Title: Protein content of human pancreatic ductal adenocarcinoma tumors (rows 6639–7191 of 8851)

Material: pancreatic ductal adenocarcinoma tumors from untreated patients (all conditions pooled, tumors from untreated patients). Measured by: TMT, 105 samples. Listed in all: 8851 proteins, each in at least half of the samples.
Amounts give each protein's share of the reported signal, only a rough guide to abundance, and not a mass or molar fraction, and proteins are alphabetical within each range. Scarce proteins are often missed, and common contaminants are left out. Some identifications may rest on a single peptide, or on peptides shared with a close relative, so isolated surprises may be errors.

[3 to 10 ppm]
ATP-binding cassette sub-family B member 10, mitochondrial (ABCB10); ATP-binding cassette sub-family B member 6 (ABCB6); Monoacylglycerol lipase ABHD6 (ABHD6); Activator of basal transcription 1 (ABT1); Aggrecan core protein (ACAN); Arf-GAP with dual PH domain-containing protein 2 (ADAP2); Adhesion G protein-coupled receptor A2 (ADGRA2); Adhesion G protein-coupled receptor L2 (ADGRL2); Kynurenine formamidase (AFMID); Arf-GAP with GTPase, ANK repeat and PH domain-containing protein 2 (AGAP2); Transcription factor Gibbin (AHDC1); Adenylate kinase isoenzyme 6 (AK6); Aldo-keto reductase family 1 member C2 (AKR1C2); Aminomethyltransferase, mitochondrial (AMT); Anaphase-promoting complex subunit 2 (ANAPC2); Angiopoietin-related protein 4 (ANGPTL4); Ankyrin repeat domain-containing protein 11 (ANKRD11); Annexin A8 (ANXA8); Annexin A8-like protein 1 (ANXA8L1); AP-4 complex subunit epsilon-1 (AP4E1); Adenomatous polyposis coli protein (APC); C->U-editing enzyme APOBEC-2 (APOBEC2); Rho GTPase-activating protein 24 (ARHGAP24); Rho GTPase-activating protein 42 (ARHGAP42); Rho guanine nucleotide exchange factor 37 (ARHGEF37).
ARL14 effector protein (ARL14EP); ADP-ribosylation factor-like protein 15 (ARL15); ADP-ribosylation factor-like protein 6-interacting protein 6 (ARL6IP6); Arf-GAP with SH3 domain, ANK repeat and PH domain-containing protein 3 (ASAP3); Ankyrin repeat and SOCS box protein 9 (ASB9); Cysteine protease ATG4C (ATG4C); V-type proton ATPase subunit B, kidney isoform (ATP6V1B1); Advillin (AVIL); Tyrosine-protein kinase receptor UFO (AXL); Galactosylgalactosylxylosylprotein 3-beta-glucuronosyltransferase 3 (B3GAT3); UDP-GlcNAc:betaGal beta-1,3-N-acetylglucosaminyltransferase 7 (B3GNT7); BAG family molecular chaperone regulator 4 (BAG4); Bromodomain adjacent to zinc finger domain protein 2B (BAZ2B); B-cell CLL/lymphoma 7 protein family member A (BCL7A); Class A basic helix-loop-helix protein 15 (BHLHA15); Biorientation of chromosomes in cell division protein 1 (BOD1); BLOC-1-related complex subunit 8 (BORCS8); Integrator complex assembly factor BRAT1 (BRAT1); Bromodomain-containing protein 1 (BRD1); Breast cancer metastasis-suppressor 1-like protein (BRMS1L); Peregrin (BRPF1); BTB/POZ domain-containing protein 8 (BTBD8); 18S rRNA (guanine-N(7))-methyltransferase (BUD23); Uncharacterized protein C11orf52 (C11orf52); UPF0711 protein C18orf21 (C18orf21).
Uncharacterized protein C19orf47 (C19orf47); Leydig cell tumor 10 kDa protein homolog (C19orf53); C1GALT1-specific chaperone 1 (C1GALT1C1); C2 domain-containing protein 2 (C2CD2); UPF0462 protein C4orf33 (C4orf33); C5a anaphylatoxin chemotactic receptor 1 (C5AR1); UPF0489 protein C5orf22 (C5orf22); Uncharacterized protein C6orf47 (C6orf47); Carbonic anhydrase 5B, mitochondrial (CA5B); Calcineurin-binding protein cabin-1 (CABIN1); Splicing factor Cactin (CACTIN); Calpain-15 (CAPN15); Caspase recruitment domain-containing protein 9 (CARD9); E3 ubiquitin-protein ligase CBL-B (CBLB); E3 ubiquitin-protein ligase Hakai (CBLL1); Coiled-coil domain-containing protein 102B (CCDC102B); Coiled-coil domain-containing protein 117 (CCDC117); Coiled-coil domain-containing protein 174 (CCDC174); Coiled-coil domain-containing protein 32 (CCDC32); Mitochondrial potassium channel (CCDC51); Centrosomal protein CCDC61 (CCDC61); Coiled-coil domain-containing protein 71L (CCDC71L); C-C motif chemokine 21 (CCL21); Cyclin-H (CCNH); T-cell surface antigen CD2 (CD2).
T-cell surface glycoprotein CD4 (CD4); Lymphocyte function-associated antigen 3 (CD58); Translation initiation factor eIF2 assembly protein (CDC123); Cdc42 effector protein 3 (CDC42EP3); Cadherin-6 (CDH6); Cadherin-related family member 2 (CDHR2); Cyclin-dependent kinase 16 (CDK16); Cyclin-dependent kinase 17 (CDK17); Cerebellar degeneration-related protein 2 (CDR2); Centrosomal protein of 162 kDa (CEP162); Centrosomal protein of 44 kDa (CEP44); Centrosomal protein of 57 kDa (CEP57); Choline/ethanolaminephosphotransferase 1 (CEPT1); Cilia- and flagella-associated protein 298 (CFAP298); Cilia- and flagella-associated protein 97 (CFAP97); Complement factor I (CFI); Cell growth regulator with EF hand domain protein 1 (CGREF1); Coiled-coil-helix-coiled-coil-helix domain-containing protein 5 (CHCHD5); Chondroitin sulfate synthase 2 (CHPF); Carbohydrate sulfotransferase 4 (CHST4); Corepressor interacting with RBPJ 1 (CIR1); CLK4-associating serine/arginine rich protein (CLASRP); C-type lectin domain family 14 member A (CLEC14A); Ceroid-lipofuscinosis neuronal protein 6 (CLN6); Protein CMSS1 (CMSS1).
CKLF-like MARVEL transmembrane domain-containing protein 3 (CMTM3); Metal transporter CNNM3 (CNNM3); Protein cordon-bleu (COBL); E3 ubiquitin-protein ligase COP1 (COP1); Cytochrome c oxidase assembly protein COX11, mitochondrial (COX11); Heme A synthase COX15 (COX15); Cytoplasmic polyadenylation element-binding protein 4 (CPEB4); Complexin-2 (CPLX2); Ceramide-1-phosphate transfer protein (CPTP); Complement receptor type 2 (CR2); Death domain-containing protein CRADD (CRADD); Chondroitin sulfate N-acetylgalactosaminyltransferase 2 (CSGALNACT2); Beta-catenin-interacting protein 1 (CTNNBIP1); Cytoplasmic tRNA 2-thiolation protein 1 (CTU1); Cytoplasmic tRNA 2-thiolation protein 2 (CTU2); Cullin-9 (CUL9); CWF19-like protein 2 (CWF19L2); CXXC-type zinc finger protein 1 (CXXC1); Cytochrome b5 reductase 4 (CYB5R4); Cytochrome P450 3A5 (CYP3A5); Cytohesin-1 (CYTH1); D-2-hydroxyglutarate dehydrogenase, mitochondrial (D2HGDH); Disheveled-associated activator of morphogenesis 1 (DAAM1); Protocadherin-16 (DCHS1); Serine/threonine-protein kinase DCLK2 (DCLK2).
ATP-dependent RNA helicase DDX19B (DDX19B); Probable ATP-dependent RNA helicase DDX60-like (DDX60L); GATOR1 complex protein DEPDC5 (DEPDC5); Microprocessor complex subunit DGCR8 (DGCR8); Diacylglycerol kinase theta (DGKQ); Dihydrofolate reductase (DHFR); Dehydrogenase/reductase SDR family member 2, mitochondrial (DHRS2); ATP-dependent RNA helicase DHX33 (DHX33); Probable ATP-dependent RNA helicase DHX35 (DHX35); Divergent protein kinase domain 2A (DIPK2A); Distal membrane-arm assembly complex protein 2 (DMAC2); DnaJ homolog subfamily B member 9 (DNAJB9); DnaJ homolog subfamily C member 25 (DNAJC25); DNA (cytosine-5)-methyltransferase 3A (DNMT3A); 2-(3-amino-3-carboxypropyl)histidine synthase subunit 1 (DPH1); Dystrobrevin beta (DTNB); Probable E3 ubiquitin-protein ligase DTX3 (DTX3); tRNA-dihydrouridine(16/17) synthase [NAD(P)(+)]-like (DUS1L); Dual specificity protein phosphatase 22 (DUSP22); 3-beta-hydroxysteroid-Delta(8),Delta(7)-isomerase (EBP); Protein ecdysoneless homolog (ECD); EF-hand calcium-binding domain-containing protein 14 (EFCAB14); Eukaryotic translation initiation factor 1A, Y-chromosomal (EIF1AY); Eukaryotic translation initiation factor 5A-2 (EIF5A2); Transcription elongation factor 1 homolog (ELOF1).
Embigin (EMB); ENSG00000024862; ENSG00000060749; ENSG00000141858; ENSG00000152133; ENSG00000173064; ENSG00000231292; ENSG00000251322; ENSG00000285723; Ephrin type-A receptor 2 (EPHA2); GTPase Era, mitochondrial (ERAL1); DNA excision repair protein ERCC-1 (ERCC1); DNA repair endonuclease XPF (ERCC4); Espin (ESPN); Splicing factor ESS-2 homolog (ESS2); Ethanolamine kinase 1 (ETNK1); Protein EVI2B (EVI2B); Exocyst complex component 3-like protein 2 (EXOC3L2); Fatty-acid amide hydrolase 1 (FAAH); Fatty acid-binding protein 9 (FABP9); Protein FAM13A (FAM13A); Soluble lamin-associated protein of 75 kDa (FAM169A); Protein FAM185A (FAM185A); Protein FAM234A (FAM234A); Leucine repeat adapter protein 25 (FAM89B).
F-box DNA helicase 1 (FBH1); F-box/LRR-repeat protein 17 (FBXL17); F-box/WD repeat-containing protein 2 (FBXW2); F-box/WD repeat-containing protein 8 (FBXW8); Fer-1-like protein 6 (FER1L6); Tyrosine-protein kinase Fgr (FGR); FHF complex subunit HOOK-interacting protein 1B (FHIP1B); Fin bud initiation factor homolog (FIBIN); Flavin-containing monooxygenase 1 (FMO1); Forkhead box protein O1 (FOXO1); Protein furry homolog (FRY); tRNA (cytidine(32)/guanosine(34)-2'-O)-methyltransferase (FTSJ1); Gamma-aminobutyric acid receptor-associated protein (GABARAP); Growth arrest-specific protein 2 (GAS2); 2-amino-3-ketobutyrate coenzyme A ligase, mitochondrial (GCAT); Growth hormone-inducible transmembrane protein (GHITM); Glucocorticoid modulatory element-binding protein 2 (GMEB2); Guanine nucleotide-binding protein G(I)/G(S)/G(O) subunit gamma-7 (GNG7); Golgin subfamily A member 7 (GOLGA7); Cell surface A33 antigen (GPA33); Glycerol-3-phosphate acyltransferase 4 (GPAT4); G protein-regulated inducer of neurite outgrowth 1 (GPRIN1); Protein Aster-A (GRAMD1A); Glutathione S-transferase Mu 4 (GSTM4); GTP-binding protein 10 (GTPBP10).
Glucoside xylosyltransferase 1 (GXYLT1); Glycogenin-2 (GYG2); Histone H2B type 1-A (H2BC1); Probable helicase with zinc finger domain (HELZ); Hypermethylated in cancer 1 protein (HIC1); Homer protein homolog 2 (HOMER2); Voltage-gated hydrogen channel 1 (HVCN1); Islet amyloid polypeptide (IAPP); Inhibitor of Bruton tyrosine kinase (IBTK); Interferon-induced protein 44 (IFI44); Interferon-induced protein 44-like (IFI44L); Intraflagellar transport protein 43 homolog (IFT43); Intraflagellar transport protein 88 homolog (IFT88); DNA-binding protein SMUBP-2 (IGHMBP2); Immunoglobulin heavy variable 2-26 (IGHV2-26); Immunoglobulin heavy variable 3-73 (IGHV3-73); Immunoglobulin kappa variable 1-16 (IGKV1-16); Immunoglobulin kappa variable 1D-13 (IGKV1D-13); Immunoglobulin lambda variable 3-16 (IGLV3-16); Immunoglobulin lambda variable 3-27 (IGLV3-27); Interleukin-33 (IL33); Indolethylamine N-methyltransferase (INMT); Type II inositol 1,4,5-trisphosphate 5-phosphatase (INPP5B); Integrator complex subunit 15 (INTS15); Importin-13 (IPO13).
Interferon regulatory factor 5 (IRF5); Iron-sulfur cluster assembly 1 homolog, mitochondrial (ISCA1); KICSTOR complex protein ITFG2 (ITFG2); Integrin alpha-IIb (ITGA2B); E3 ubiquitin-protein ligase Jade-2 (JADE2); Tyrosine-protein kinase JAK2 (JAK2); Protein JTB (JTB); Transcription factor JunD (JUND); Katanin p60 ATPase-containing subunit A-like 1 (KATNAL1); BTB/POZ domain-containing protein KCTD16 (KCTD16); BTB/POZ domain-containing protein KCTD21 (KCTD21); Lysine-specific histone demethylase 2 (KDM1B); Lysine-specific demethylase 2B (KDM2B); Bifunctional peptidase and arginyl-hydroxylase JMJD5 (KDM8); Kinesin-like protein KIF1A (KIF1A); Kinesin-like protein KIFC3 (KIFC3); Kinesin light chain 3 (KLC3); Kallikrein-10 (KLK10); Kinetochore-associated protein 1 (KNTC1); Kinase suppressor of Ras 2 (KSR2); Laminin subunit alpha-1 (LAMA1); Probable D-lactate dehydrogenase, mitochondrial (LDHD); LETM1 domain-containing protein 1 (LETMD1); Protein LIAT1 (LIAT1); Hormone-sensitive lipase (LIPE).
LIM domain transcription factor LMO4 (LMO4); Lon protease homolog 2, peroxisomal (LONP2); Leucine-rich repeat-containing protein 17 (LRRC17); Protein LTV1 homolog (LTV1); Lysosomal-trafficking regulator (LYST); Metastasis-associated in colon cancer protein 1 (MACC1); ADP-ribose glycohydrolase MACROD2 (MACROD2); Mitogen-activated protein kinase kinase kinase kinase 3 (MAP4K3); Microtubule-associated protein 6 (MAP6); Meiosis regulator and mRNA stability factor 1 (MARF1); Methionine--tRNA ligase, mitochondrial (MARS2); Microtubule-associated serine/threonine-protein kinase 3 (MAST3); MAP3K12-binding inhibitory protein 1 (MBIP); Colorectal mutant cancer protein (MCC); Multiple C2 and transmembrane domain-containing protein 2 (MCTP2); Chromatin modification-related protein MEAF6 (MEAF6); Histone-lysine N-methyltransferase MECOM (MECOM); Mediator of RNA polymerase II transcription subunit 12 (MED12); Mediator of RNA polymerase II transcription subunit 13 (MED13); Mediator of RNA polymerase II transcription subunit 21 (MED21); Mediator of RNA polymerase II transcription subunit 22 (MED22); Mediator of RNA polymerase II transcription subunit 24 (MED24); Mediator of RNA polymerase II transcription subunit 28 (MED28); Mesoderm-specific transcript homolog protein (MEST); Ribosome assembly protein METTL17, mitochondrial (METTL17).
Mitochondrial genome maintenance exonuclease 1 (MGME1); Allergin-1 (MILR1); ER membrane protein complex subunit 5 (MMGT1); Stromelysin-2 (MMP10); MRG/MORF4L-binding protein (MRGBP); Large ribosomal subunit protein uL23m (MRPL23); Large ribosomal subunit protein bL33m (MRPL33); Large ribosomal subunit protein bL34m (MRPL34); Large ribosomal subunit protein mL63 (MRPL57); Small ribosomal subunit protein uS3m (MRPS24); Myocardin-related transcription factor A (MRTFA); Male-specific lethal 1 homolog (MSL1); Macrophage-stimulating protein receptor (MST1R); Metallothionein-1G (MT1G); Mitochondrial fission regulator 1 (MTFR1); Mitochondrial ribosome-associated GTPase 1 (MTG1); Methionine synthase reductase (MTRR); Protein MTSS 1 (MTSS1); Myogenesis-regulating glycosidase (MYORG); N-alpha-acetyltransferase 30 (NAA30); Inactive N-acetylated-alpha-linked acidic dipeptidase-like protein 2 (NAALADL2); Protein NCBP2AS2 (NCBP2AS2); Nuclear receptor coactivator 3 (NCOA3); Nuclear receptor coactivator 6 (NCOA6); NADH dehydrogenase [ubiquinone] 1 alpha subcomplex subunit 11 (NDUFA11).
Protein arginine methyltransferase NDUFAF7, mitochondrial (NDUFAF7); Nectin-1 (NECTIN1); Nectin-3 (NECTIN3); Neurofascin (NFASC); Nuclear factor of activated T-cells, cytoplasmic 3 (NFATC3); NF-kappa-B inhibitor alpha (NFKBIA); Ephexin-1 (NGEF); Tumor necrosis factor receptor superfamily member 16 (NGFR); NHS-like protein 1 (NHSL1); Ninein (NIN); Ribosome biogenesis protein NOP53 (NOP53); Nitric oxide synthase 3 (NOS3); Neurogenic locus notch homolog protein 1 (NOTCH1); Neuronal pentraxin-2 (NPTX2); Nuclear receptor subfamily 2 group F member 6 (NR2F6); Nuclear receptor-interacting protein 2 (NRIP2); Kinetochore-associated protein NSL1 homolog (NSL1); Non-structural maintenance of chromosomes element 1 homolog (NSMCE1); E3 SUMO-protein ligase NSE2 (NSMCE2); Endonuclease III-like protein 1 (NTHL1); 8-oxo-dGDP phosphatase NUDT18 (NUDT18); Nucleoporin NUP42 (NUP42); Nuclear protein 1 (NUPR1); ORC ubiquitin ligase 1 (OBI1); Overexpressed in colon carcinoma 1 protein (OCC1).
Centriole and centriolar satellite protein OFD1 (OFD1); Opioid growth factor receptor-like protein 1 (OGFRL1); Oligophrenin-1 (OPHN1); Osteopetrosis-associated transmembrane protein 1 (OSTM1); Phosphoprotein associated with glycosphingolipid-enriched microdomains 1 (PAG1); PAN2-PAN3 deadenylation complex catalytic subunit PAN2 (PAN2); Pantothenate kinase 2, mitochondrial (PANK2); Partitioning defective 6 homolog beta (PARD6B); Poly(ADP-ribose) glycohydrolase (PARG); PAX-interacting protein 1 (PAXIP1); Protocadherin-7 (PCDH7); Dual specificity calcium/calmodulin-dependent 3',5'-cyclic nucleotide phosphodiesterase 1A (PDE1A); 3',5'-cyclic-AMP phosphodiesterase 4D (PDE4D); Platelet-derived growth factor C (PDGFC); [Pyruvate dehydrogenase (acetyl-transferring)] kinase isozyme 4, mitochondrial (PDK4); Peroxisomal ATPase PEX6 (PEX6); Platelet factor 4 (PF4); Pyroglutamyl-peptidase 1 (PGPEP1); Phosphatase and actin regulator 4 (PHACTR4); PHD finger protein 11 (PHF11); PHD finger protein 12 (PHF12); PHD finger protein 20-like protein 1 (PHF20L1); Histone lysine demethylase PHF8 (PHF8); Pleckstrin homology-like domain family A member 1 (PHLDA1); Peptidase inhibitor 16 (PI16).
E3 SUMO-protein ligase PIAS4 (PIAS4); GPI ethanolamine phosphate transferase 3, catalytic subunit (PIGO); Phosphatidylinositol 4-phosphate 5-kinase type-1 alpha (PIP5K1A); E3 ubiquitin-protein ligase Praja-1 (PJA1); cAMP-dependent protein kinase inhibitor gamma (PKIG); 5'-3' exonuclease PLD4 (PLD4); Pleckstrin homology domain-containing family G member 2 (PLEKHG2); Pleckstrin homology domain-containing family O member 1 (PLEKHO1); Phospholipid scramblase 3 (PLSCR3); Plexin-A2 (PLXNA2); Phosphomannomutase 1 (PMM1); DNA-directed RNA polymerases I, II, and III subunit RPABC4 (POLR2K); DNA-directed RNA polymerase III subunit RPC3 (POLR3C); DNA-directed RNA polymerase III subunit RPC4 (POLR3D); Protein O-linked-mannose beta-1,2-N-acetylglucosaminyltransferase 1 (POMGNT1); POU domain, class 2, transcription factor 1 (POU2F1); Phosphopantothenoylcysteine decarboxylase (PPCDC); Protein phosphatase Mn(2+)-dependent 1K (PPM1K); Apoptosis-stimulating of p53 protein 1 (PPP1R13B); Protein phosphatase 1 regulatory subunit 1A (PPP1R1A); Serine/threonine-protein phosphatase 2B catalytic subunit gamma isoform (PPP3CC); Calcineurin subunit B type 1 (PPP3R1); Protein phosphatase PTC7 homolog (PPTC7); Pre-mRNA-processing factor 40 homolog B (PRPF40B); Proline-rich protein 14 (PRR14).
Prostate stem cell antigen (PSCA); PH and SEC7 domain-containing protein 3 (PSD3); Presenilin-1 (PSEN1); Protein prenyltransferase alpha subunit repeat-containing protein 1 (PTAR1); Protein-tyrosine kinase 6 (PTK6); Receptor-type tyrosine-protein phosphatase gamma (PTPRG); Receptor-type tyrosine-protein phosphatase mu (PTPRM); Pyridine nucleotide-disulfide oxidoreductase domain-containing protein 1 (PYROXD1); Glutamyl-tRNA(Gln) amidotransferase subunit A, mitochondrial (QRSL1); Ras-related protein Rab-19 (RAB19); Ras-related protein Rab-20 (RAB20); Ras-related protein Rab-28 (RAB28); Ras-related protein Rab-3C (RAB3C); Cell cycle checkpoint control protein RAD9A (RAD9A); Ran-binding protein 10 (RANBP10); Retinoic acid receptor responder protein 1 (RARRES1); RNA-binding protein 27 (RBM27); RCC1 and BTB domain-containing protein 2 (RCBTB2); RING finger and CHY zinc finger domain-containing protein 1 (RCHY1); Regulator of G-protein signaling 19 (RGS19); Inactive rhomboid protein 2 (RHBDF2); Retinaldehyde-binding protein 1 (RLBP1); Zinc finger protein Rlf (RLF); Required for meiotic nuclear division protein 1 homolog (RMND1); E3 ubiquitin-protein ligase RNF146 (RNF146).
E3 ubiquitin-protein ligase RNF170 (RNF170); E3 ubiquitin-protein ligase RING2 (RNF2); E3 ubiquitin-protein ligase RNF220 (RNF220); E3 ubiquitin-protein ligase NRDP1 (RNF41); Renalase (RNLS); Protein rogdi homolog (ROGDI); Reactive oxygen species modulator 1 (ROMO1); Rabphilin-3A (RPH3A); Ribonuclease P protein subunit p14 (RPP14); Ribonuclease P protein subunit p25 (RPP25); Ribosomal protein S6 kinase beta-2 (RPS6KB2); Pseudouridylate synthase RPUSD2 (RPUSD2); Ribonucleoside-diphosphate reductase subunit M2 (RRM2); RING finger and SPRY domain-containing protein 1 (RSPRY1); RING1 and YY1-binding protein (RYBP); Sacsin (SACS); Store-operated calcium entry-associated regulatory factor (SARAF); Protein salvador homolog 1 (SAV1); SAYSvFN domain-containing protein 1 (SAYSD1); S phase cyclin A-associated protein in the endoplasmic reticulum (SCAPER); Stearoyl-CoA desaturase (SCD); Stearoyl-CoA desaturase 5 (SCD5); Signal peptide, CUB and EGF-like domain-containing protein 2 (SCUBE2); Vesicle-trafficking protein SEC22a (SEC22A); Protein transport protein Sec61 subunit gamma (SEC61G).
Selenocysteine insertion sequence-binding protein 2-like (SECISBP2L); Semaphorin-7A (SEMA7A); Sentrin-specific protease 1 (SENP1); Sentrin-specific protease 7 (SENP7); Protein SERAC1 (SERAC1); Histone-lysine N-methyltransferase SETD1B (SETD1B); Vesicle transport protein SFT2C (SFT2D3); Sideroflexin-5 (SFXN5); Beta-sarcoglycan (SGCB); SH2 domain-containing protein 1A (SH2D1A); SH3 domain-binding protein 2 (SH3BP2); SH3 domain-containing YSC84-like protein 1 (SH3YL1); SH2 domain-containing adapter protein F (SHF); Serine/threonine-protein kinase SIK3 (SIK3); Paired amphipathic helix protein Sin3b (SIN3B); Long-chain fatty acid transport protein 3 (SLC27A3); Proton-coupled zinc antiporter SLC30A1 (SLC30A1); Proton-coupled zinc antiporter SLC30A5 (SLC30A5); Zinc transporter 6 (SLC30A6); Zinc transporter 7 (SLC30A7); Adenosine 3'-phospho 5'-phosphosulfate transporter 2 (SLC35B3); Sodium-coupled neutral amino acid symporter 1 (SLC38A1); Zinc transporter ZIP9 (SLC39A9); Amino acid transporter heavy chain SLC3A1 (SLC3A1); Large neutral amino acids transporter small subunit 3 (SLC43A1).
Choline transporter-like protein 4 (SLC44A4); Sodium- and chloride-dependent neutral and basic amino acid transporter B(0+) (SLC6A14); High affinity cationic amino acid transporter 1 (SLC7A1); Guanine nucleotide exchange protein SMCR8 (SMCR8); Small integral membrane protein 12 (SMIM12); E3 ubiquitin-protein ligase SMURF2 (SMURF2); Sorting nexin-13 (SNX13); Nuclear body protein SP140-like protein (SP140L); Transcription factor Sp2 (SP2); Sperm-associated antigen 8 (SPAG8); SPRY domain-containing protein 3 (SPRYD3); Polyprenal reductase (SRD5A3); Protein SREK1IP1 (SREK1IP1); Sulfiredoxin-1 (SRXN1); Single-stranded DNA-binding protein 3 (SSBP3); Alpha-N-acetylgalactosaminide alpha-2,6-sialyltransferase 1 (ST6GALNAC1); StAR-related lipid transfer protein 13 (STARD13); StAR-related lipid transfer protein 5 (STARD5); Serine/threonine-protein kinase 32C (STK32C); SUN domain-containing ossification factor (SUCO); Sulfotransferase 2A1 (SULT2A1); Transcription elongation factor SPT4 (SUPT4H1); Rho GTPase-activating protein SYDE1 (SYDE1); Protein SYS1 homolog (SYS1); Transcriptional adapter 3 (TADA3).
TAF6-like RNA polymerase II p300/CBP-associated factor-associated factor 65 kDa subunit 6L (TAF6L); Transgelin-3 (TAGLN3); Transmembrane anterior posterior transformation protein 1 homolog (TAPT1); TBC1 domain family member 14 (TBC1D14); Transcription elongation factor A protein-like 1 (TCEAL1); Transcriptional enhancer factor TEF-5 (TEAD3); Telomere length regulation protein TEL2 homolog (TELO2); Dimethyladenosine transferase 2, mitochondrial (TFB2M); TGF-beta receptor type-2 (TGFBR2); Trimethylguanosine synthase (TGS1); Protein THEMIS (THEMIS); Mitochondrial import inner membrane translocase subunit Tim23 (TIMM23); Thymidine kinase, cytosolic (TK1); Transducin-like enhancer protein 1 (TLE1); Toll-like receptor 2 (TLR2); Delta(14)-sterol reductase TM7SF2 (TM7SF2); Transmembrane protein 102 (TMEM102); Transmembrane protein 132A (TMEM132A); Transmembrane protein 179B (TMEM179B); Tumor necrosis factor receptor superfamily member 21 (TNFRSF21); TNFAIP3-interacting protein 2 (TNIP2); Trinucleotide repeat-containing gene 18 protein (TNRC18); Trinucleotide repeat-containing gene 6A protein (TNRC6A); Tonsoku-like protein (TONSL); DNA topoisomerase 2-binding protein 1 (TOPBP1).
TNF receptor-associated factor 5 (TRAF5); E3 ubiquitin-protein ligase TRAF7 (TRAF7); Transcriptional-regulating factor 1 (TRERF1); Tripartite motif-containing protein 14 (TRIM14); Transcription intermediary factor 1-alpha (TRIM24); tRNA (adenine(58)-N(1))-methyltransferase, mitochondrial (TRMT61B); Mitochondrial tRNA-specific 2-thiouridylase 1 (TRMU); Zinc finger transcription factor Trps1 (TRPS1); Tetraspanin-9 (TSPAN9); Tetratricopeptide repeat protein 13 (TTC13); Tetratricopeptide repeat protein 17 (TTC17); Tetratricopeptide repeat protein 21B (TTC21B); Tetratricopeptide repeat protein 28 (TTC28); E3 ubiquitin-protein ligase TTC3 (TTC3); Transcription termination factor 2 (TTF2); Tubulin beta-2B chain (TUBB2B); tRNA wybutosine-synthesizing protein 3 homolog (TYW3); Ubiquitin-conjugating enzyme E2 B (UBE2B); Protein unc-119 homolog A (UNC119); Regulator of nonsense transcripts 3A (UPF3A); Harmonin (USH1C); Ubiquitin carboxyl-terminal hydrolase 54 (USP54); Vesicle-associated membrane protein 5 (VAMP5); Valine--tRNA ligase, mitochondrial (VARS2); Pantetheine hydrolase VNN2 (VNN2).
Vacuolar protein sorting-associated protein 33A (VPS33A); Serine/threonine-protein kinase VRK3 (VRK3); WD repeat-containing protein 20 (WDR20); Protein Wnt-4 (WNT4); NEDD4-like E3 ubiquitin-protein ligase WWP2 (WWP2); Xaa-Pro aminopeptidase 3 (XPNPEP3); Splicing factor YJU2 (YJU2); E3 SUMO-protein ligase ZBED1 (ZBED1); Zinc finger and BTB domain-containing protein 1 (ZBTB1); Zinc finger and BTB domain-containing protein 14 (ZBTB14); Zinc finger and BTB domain-containing protein 4 (ZBTB4); Zinc finger CCHC domain-containing protein 17 (ZCCHC17); Zinc finger CCHC domain-containing protein 9 (ZCCHC9); Palmitoyltransferase ZDHHC17 (ZDHHC17); Palmitoyltransferase ZDHHC20 (ZDHHC20); Protein zer-1 homolog (ZER1); AN1-type zinc finger protein 2B (ZFAND2B); Zinc fingers and homeoboxes protein 1 (ZHX1); Zinc finger protein 22 (ZNF22); Zinc finger protein 280C (ZNF280C); Zinc finger protein 281 (ZNF281); Zinc finger protein 428 (ZNF428); Zinc finger protein 503 (ZNF503); Zinc finger protein 549 (ZNF549); Zinc finger protein 579 (ZNF579).
Zinc finger protein 618 (ZNF618); Zinc finger SWIM domain-containing protein 8 (ZSWIM8); Protein zwilch homolog (ZWILCH).